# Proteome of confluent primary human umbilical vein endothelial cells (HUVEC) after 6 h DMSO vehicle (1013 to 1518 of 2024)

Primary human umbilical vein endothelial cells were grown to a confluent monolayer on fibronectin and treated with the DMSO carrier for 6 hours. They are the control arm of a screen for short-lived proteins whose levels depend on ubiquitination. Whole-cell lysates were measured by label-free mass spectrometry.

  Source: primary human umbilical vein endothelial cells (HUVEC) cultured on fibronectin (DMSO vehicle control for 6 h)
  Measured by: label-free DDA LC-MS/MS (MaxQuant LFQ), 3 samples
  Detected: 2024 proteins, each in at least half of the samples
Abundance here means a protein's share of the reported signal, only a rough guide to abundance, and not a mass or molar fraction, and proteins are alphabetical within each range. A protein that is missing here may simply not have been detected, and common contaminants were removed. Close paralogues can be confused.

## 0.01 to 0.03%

  ABCF1
  ABI1
  ACADM
  ACOT7
  ACOT9
  ACP1
  ACSL3
  ACSL4
  ADAM10
  AGPS
  AHCYL1/AHCYL2
  AHNAK2
  AIFM1
  AK3
  AKR7A2
  ALDH16A1
  ALDH7A1
  ALMS1
  AP1G1
  AP3S1
  APP
  ARHGAP1
  ARHGAP18
  ARHGEF7
  ASPH
  ATL3
  ATP2B4
  ATP6V1B2
  ATXN2L
  BCAP29
  BID
  BLVRB
  BMX
  BOLA2
  BZW2
  C1QTNF5
  CALCRL
  CARM1
  CARS1
  CCAR2
  CCDC47
  CCDC50
  CD151
  CFL2
  CHMP1A
  CHMP2A
  CHORDC1
  CLINT1
  CLTB
  CNP
  CNRIP1
  COL18A1
  COL4A2
  COPS2
  COPS3
  CORO7
  CPSF6
  CRYZ
  CSK
  CSNK2A1/CSNK2A3
  CSNK2B
  CTBP1
  DBNL
  DCTN3
  DDX19A
  DENR
  DHX15
  DIAPH1
  DNAJC10
  DPP3
  DRG1
  DYNC1LI1
  DYNC1LI2
  ECH1
  ECI1
  ECI2
  ECPAS
  ECSCR
  EIF2A
  EIF2B3
  EIF2S2
  EIF4A3
  ELOC
  EPHA2
  EPS15
  ERLIN1
  ETF1
  FAM107B
  FAM120A
  FAM50A
  FAM98A
  FAM98B
  FARSA
  FDXR
  FHL1
  FHL2
  FLII
  GALNT2
  GBA1
  GBP1
  GCN1
  GDI1
  GGH
  GLB1
  GMPPB
  GMPR2
  GOT1
  GPS1
  GPX4
  GRB2
  GRSF1
  GSTM3
  H1-10
  H3C15/H3-4/H3-3A/…
  HADH
  HCLS1
  HDAC2
  HDGFL2
  HEBP2
  HGS
  HHIP
  HIP1R
  HLA-H
  HNRNPA0
  HNRNPL
  HSD17B12
  HSPA2
  HTRA1
  IARS2
  IDH3A
  IFITM1/IFITM2/IFITM3
  IMMT
  IPO9
  IRF2BP2
  ITGA3
  ITGB3
  IVD
  JPT2
  KPNA1
  KPNA2
  LAMA4
  LAMC1
  LANCL1
  LONP1
  LRPAP1
  LRRC47
  LSS
  MACF1
  MAGED2
  MAP1B
  MAP1S
  MAP4K4
  ME2
  MESD
  MIX23
  MLEC
  MMP14
  MMS19
  MOB1A/MOB1B
  MOV10
  MRPL15
  MTCH2
  MTHFD1L
  MYO6
  NAA10
  NAA50
  NAE1
  NAGK
  NDUFS1
  NDUFS2
  NID1
  NLN
  NMT2
  NOMO2/NOMO3
  NOVA2/NOVA1
  NPLOC4
  NPTN
  NRBP1
  NRP1
  NSF
  NUDCD1
  NXN
  OAT
  OGDH
  OXCT1
  PAFAH1B3
  PAIP1
  PALD1
  PALM2AKAP2
  PALMD
  PAPSS1
  PARVA
  PCNP
  PDAP1
  PDCD4
  PDHA1
  PDIA5
  PEA15
  PFDN6
  PGRMC1
  PGRMC2
  PHPT1
  PICALM
  PIN4
  PITPNA
  PLAA
  PLOD3
  PLPBP
  PMPCA
  PMPCB
  PPA2
  PPIL1
  PPP1R12A
  PPP3CA
  PPT1
  PREP
  PRKACA
  PRMT5
  PROCR
  PRPS2
  PSAT1
  PSMB2
  PSMD9
  PSME3
  PSPC1
  PTGS1
  PTPA
  PTPN1
  PTPN11
  PTPRB
  PUF60
  PVR
  PXDN
  RAB35
  RAB8A
  RAB8B
  RAD23A
  RAI14
  RAP2C
  RBM12
  RBM4/RBM14
  RBX1
  RFTN1
  RHOC
  RHOG
  RIC8A
  ROCK2
  RPL36AL
  RPL38
  RPS29
  RPS6KA3
  RSU1
  RTN3
  SAMHD1
  SAR1A
  SARNP
  SBDS
  SCAMP3
  SCCPDH
  SDF4
  SDHB
  SEC24C
  SEC24D
  SEC61B
  SEPTIN8
  SF3A1
  SFXN3
  SLC16A3
  SLC29A1
  SLK
  SNRNP70
  SNRPG/SNRPGP15
  SNTB2
  SNX9
  SOD2
  SORD
  SPART
  SPTLC1
  SPTLC2
  SRP72
  SRPRA
  SRRT
  SRSF5
  STAU1
  STX7
  SUCLA2
  SUCLG2
  SUN2
  TAOK1
  TBC1D4
  TFAM
  THOP1
  TIAL1
  TMED2
  TOMM70
  TOR1AIP1
  TP53I3
  TPP2
  TRAPPC3
  TRIOBP
  TSG101
  TSN
  TTC1
  TTLL12
  TTYH3
  TWF1
  TWF2
  TXLNA
  UAP1
  UBA3
  UBA6
  UBE2Z
  UBQLN1
  UBXN1
  UBXN4
  UCHL3
  UFD1
  UPF1
  USP7
  USP9X
  UTRN
  VAMP3
  VAPB
  VBP1
  WDFY1
  ZNF207

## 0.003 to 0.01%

  AASDHPPT
  ABCF2
  ABHD10
  ACAA2
  ACACA
  ACAD9
  ACBD3
  ACP2
  ADPRS
  AFDN
  AFG3L2
  AIMP2
  AIP
  ALDH1B1
  ANKFY1
  AP1M1
  AP2A2
  AP3D1
  AP3M1
  APOL2
  ARHGEF1
  ARHGEF2
  ARPC1A
  ATP5MF
  ATP6V1C1
  ATP6V1E1
  BAG6
  BCAM
  BCAT2
  BCR
  BGN
  BPNT1
  BROX
  CBX5
  CCAR1
  CCDC6
  CD109
  CD2AP
  CDC42BPB
  CDH13
  CKAP5
  COL4A1/COL4A5
  COPE
  COPS5
  COPS6
  COPS7A
  CPT1A
  CRK
  CUL1
  CUL2
  CUL3
  CYRIB
  DAB2
  DCXR
  DDX20
  DDX46
  DFFA
  DNAJC13
  DNAJC7
  DOCK6
  DOCK9
  DPP7
  DTD1
  EFTUD2
  EIF2B1
  EIF2B2
  EIF2B4
  ELAVL1
  EMC2
  EMCN
  ERG
  EXOC5
  FKBP7
  FKBP8
  FNDC3B
  FTO
  GALE
  GALNT1
  GATAD2B
  GATD3
  GBP2
  GET3
  GGCT
  GMPPA
  GNAS
  GOLGB1
  GRN
  GSK3B
  GUK1
  HAGH
  HAT1
  HERC4
  HMOX2
  HOMER3
  HSDL2
  IL6ST
  INF2
  ISYNA1
  JAM3
  LMF2
  LRRFIP1
  MAN2B1
  MAPK14
  METAP1
  METAP2
  MRPL19
  MRPL37
  MRPS7
  MSRA
  MTR
  MYG1
  MYO5A
  NCEH1
  NCK1
  NDRG1
  NDUFB10
  NES
  NHERF2
  NIPSNAP2
  NRP2
  NSUN2
  NT5E
  OPA1
  OSBP
  PAWR
  PDLIM4
  PDLIM7
  PGM1
  PGP
  PNPT1
  POFUT1
  POGLUT3
  POLR2B
  PPID
  PRKAR2B
  PTK2
  PTPN12
  PTRH2
  PYCR1
  PYGB
  QDPR
  RAD50
  RBM8A
  RDH11
  RER1
  RHOB
  ROCK1
  RPE/RPEL1
  S100A13
  SACM1L
  SART3
  SEC23IP
  SF3B1
  SH3PXD2B
  SKP1
  SNRPF
  SRM
  SRSF7
  STT3B
  STX4
  TCERG1
  THUMPD1
  TIE1
  TIMM50
  TJP1
  TM9SF3
  TMEM43
  TNKS1BP1
  TNPO3
  TOP1
  TOR1AIP2
  UBQLN2
  UFL1
  UNC45A
  VPS26A
  VPS4A
  VTA1
  XPNPEP1
  YTHDF2
  ZMPSTE24